PC O-32:1

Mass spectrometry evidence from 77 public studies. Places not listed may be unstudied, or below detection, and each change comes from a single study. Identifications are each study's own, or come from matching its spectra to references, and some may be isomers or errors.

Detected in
- blood serum (Homo sapiens): 7 studies
- blood plasma (Homo sapiens): 7 studies
- liver (Mus musculus): 5 studies
- blood plasma (Mus musculus): 5 studies
- blood serum (Mus musculus): 3 studies
- heart (Mus musculus): 3 studies
- blood serum (Rattus norvegicus): 3 studies
- blood plasma (Rattus norvegicus): 3 studies
- feces (Homo sapiens): 2 studies
- brain (Mus musculus): 2 studies
- skeletal muscle (Mus musculus): 2 studies
- lung (Mus musculus): 2 studies
- blood plasma (Bos taurus): 1 study
- follicular fluid (Bos taurus): 1 study
- blood serum (Bos taurus): 1 study
- duodenum (Canis lupus familiaris): 1 study
- ileum (Canis lupus familiaris): 1 study
- blood plasma (Canis lupus familiaris): 1 study
- skeletal muscle (Danio rerio): 1 study
- whole body (Haemonchus contortus): 1 study
- HEK293 cells (Homo sapiens): 1 study
- subcutaneous adipose tissue (Homo sapiens): 1 study
- visceral adipose tissue (Homo sapiens): 1 study
- urine (Homo sapiens): 1 study
- bronchoalveolar lavage fluid (Homo sapiens): 1 study
- K562 cells (Homo sapiens): 1 study
- iPSC-derived cardiomyocytes (Homo sapiens): 1 study
- CD4+ T cells (Homo sapiens): 1 study
- breast milk (Homo sapiens): 1 study
- liver (Homo sapiens): 1 study
- melanoma xenograft tumor (Homo sapiens with Mus musculus): 1 study
- 22Rv1 cells (Homo sapiens): 1 study
- induced pluripotent stem cells (Homo sapiens): 1 study
- pluripotent stem cells (Homo sapiens): 1 study
- definitive endoderm (Homo sapiens): 1 study
- anterior foregut endoderm (Homo sapiens): 1 study
- lung progenitor cells (Homo sapiens): 1 study
- hepatocytes (Homo sapiens): 1 study
- HCT116 cells (Homo sapiens): 1 study
- brain organoids (Homo sapiens): 1 study
- A375 cells (Homo sapiens): 1 study
- HCT116 spheroids (Homo sapiens): 1 study
- HT-29 spheroids (Homo sapiens): 1 study
- MIA PaCa-2 cells (Homo sapiens): 1 study
- frontal cortex (Homo sapiens): 1 study
- blood (Homo sapiens): 1 study
- HT-1080 cells (Homo sapiens): 1 study
- juvenile whole animal (Metacarcinus magister): 1 study
- whole animal (Metacarcinus magister): 1 study
- C2C12 cells (Mus musculus): 1 study
- adrenal gland (Mus musculus): 1 study
- brown adipose tissue (Mus musculus): 1 study
- ear skin (Mus musculus): 1 study
- eye (Mus musculus): 1 study
- kidney (Mus musculus): 1 study
- small intestine (Mus musculus): 1 study
- testis (Mus musculus): 1 study
- white adipose tissue (Mus musculus): 1 study
- cecal contents (Mus musculus): 1 study
- gastric antrum (Mus musculus): 1 study
- gastric corpus (Mus musculus): 1 study
- gastroesophageal junction (Mus musculus): 1 study
- entorhinal cortex (Mus musculus): 1 study
- primary visual cortex (Mus musculus): 1 study
- cortical neurons (Mus musculus): 1 study
- retina (Mus musculus): 1 study
- blood serum (Mus musculus with Toxoplasma gondii): 1 study
- lung (Mus musculus with Mycobacterium tuberculosis): 1 study
- spinal cord (Mus musculus): 1 study
- heart ventricle (Mus musculus): 1 study
- CD8+ T cells (Mus musculus): 1 study
- mPDAC1 cells (Mus musculus): 1 study
- pancreatic tumor cancer cells (Mus musculus): 1 study
- pancreatic cancer cells (Mus musculus): 1 study
- cerebral cortex (Mus musculus): 1 study
- feces (Mus musculus): 1 study
- blood serum (Oncorhynchus mykiss): 1 study
- liver (Rattus norvegicus): 1 study
- hippocampus (Rattus norvegicus): 1 study
- gastrocnemius muscle (Rattus norvegicus): 1 study
- heart (Rattus norvegicus): 1 study
- kidney (Rattus norvegicus): 1 study
- lung (Rattus norvegicus): 1 study

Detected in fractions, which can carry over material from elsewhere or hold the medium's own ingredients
- endometrial mesenchymal stem cells, culture medium (Homo sapiens): 1 study
- skeletal muscle, mitochondria (Homo sapiens): 1 study
- frontal cortex, extracellular vesicles (Homo sapiens): 1 study
- gastric corpus, isolated glands (Mus musculus): 1 study
- gastric antrum, isolated glands (Mus musculus): 1 study
- skeletal muscle, mitochondria (Mus musculus): 1 study
- kidney cortex, mitochondria (Rattus norvegicus): 1 study

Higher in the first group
- blood plasma of B16F10 melanoma-bearing C57BL/6 mice | SCD inhibitor CAY10566 vs vehicle, both on low oleic acid diet | 1.7x (n=6)
- blood plasma of 26-week-old female mice | alkylglycerol diet vs standard chow, in dilated cardiomyopathy | 4x (n=7)
- blood plasma of 26-week-old female mice | alkylglycerol diet vs standard chow, in non-transgenic mice | 3.5x (n=11)
- blood plasma of 26-week-old male mice | alkylglycerol diet vs standard chow, in dilated cardiomyopathy | 5.5x (n=8)
- cecal contents of germ-free mice | humanization with healthy human stool vs germ-free | 6.2x (n=4)
- feces of adult C57BL/6 mice | specific-pathogen-free microbiota vs germ-free | 3.1x (n=6)
- human HCT 116 colorectal cancer spheroids | cerulenin (IC50, 48 h) vs control | 2.6x (n=5)
- ventricles of 26-week-old female mice | alkylglycerol diet vs standard chow, in dilated cardiomyopathy | 6.7x (n=7)
- ventricles of 26-week-old female mice | alkylglycerol diet vs standard chow, in non-transgenic mice | 11x (n=11)
- ventricles of 26-week-old male mice | alkylglycerol diet vs standard chow, in dilated cardiomyopathy | 9.5x (n=8)
- ventricles of 26-week-old male mice | alkylglycerol diet vs standard chow, in non-transgenic mice | 15x (n=7)
- human K562 cells | 1000 nM methotrexate (24 h) vs vehicle | 1.9x (n=10)
- KrasG12D; Trp53-null mouse pancreatic ductal adenocarcinoma cells (mPDAC1) cultured in RPMI-1640 | lipid-depleted vs lipid-replete serum, in RPMI | 2x (n=3)

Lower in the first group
- blood plasma of fasted adult Beagle dogs in the tetracosactide study | tetracosactide (25 weeks) vs before treatment | 1.8x (n=6)
- blood plasma of adult male FVB/NJ mice | streptozotocin-induced diabetes (16 weeks) vs non-diabetic vehicle | 2.6x (n=6)
- human iPSC-derived brain organoids | PTEN, TP53, CDKN2A and CDKN2B knockout vs wild type, both 1 month old | 2.4x (n=5)
- breast milk of lactating women | 3 months after delivery vs at delivery | 1.5x (n=44)
- activated OT-I CD8+ T cells from mice expanded in culture | phosphoethanolamine (1 day) vs control medium | 1.8x (n=5)
- activated OT-I CD8+ T cells from mice expanded in culture | phosphoethanolamine (3 days) vs control medium | 2.9x (n=5)
- activated OT-I CD8+ T cells from mice expanded in culture | phosphoethanolamine (5 days) vs control medium | 3.1x (n=5)
- feces of infants and young children | age 2 months vs birth | 2.8x (n=40)
- feces of infants and young children | age 6 months vs birth | 4.5x (n=40)
- feces of infants and young children | age 24 months vs birth | 9.9x (n=40)
- human HCT 116 colon carcinoma cells | outer layer of 3D spheroid vs 2D monolayer | 1.9x (n=4)

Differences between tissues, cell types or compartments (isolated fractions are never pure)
- Mus musculus | gastric corpus vs gastric antrum | 2.7x higher (n=6)